**CELE_Y55F3AR.1 Cytochrome OXidase assembly protein in Caenorhabditis elegans**

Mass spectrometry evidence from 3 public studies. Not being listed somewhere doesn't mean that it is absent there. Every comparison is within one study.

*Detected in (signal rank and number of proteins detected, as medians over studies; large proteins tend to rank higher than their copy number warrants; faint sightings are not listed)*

- whole body: rank 2900 of 5100 (2 studies, 2700 to 3100)

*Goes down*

- UV-B (60 mJ/cm2, 6 h) vs mock treatment [whole L1 larvae of Caenorhabditis elegans lin-52(n771) mutants]: 2x (n=5)
- adult day 12 vs adult day 2, both control RNAi [whole adult Caenorhabditis elegans worms fed E. coli HT115]: 1.9x (n=5)